Tnfrsf21 Tumor necrosis factor receptor superfamily member 21 in Rattus norvegicus

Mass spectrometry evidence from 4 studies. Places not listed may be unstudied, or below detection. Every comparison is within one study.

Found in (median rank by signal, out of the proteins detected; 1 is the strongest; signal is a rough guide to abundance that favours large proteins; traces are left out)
  spinal cord; no. 1600 of 6000 (2 studies, 1000 to 2200)
  frontal cortex; no. 4600 of 6700 (1 study)

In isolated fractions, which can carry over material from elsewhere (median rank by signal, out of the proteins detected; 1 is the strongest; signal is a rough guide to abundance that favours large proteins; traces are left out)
  cortical neurons, cell surface; no. 210 of 830 (1 study)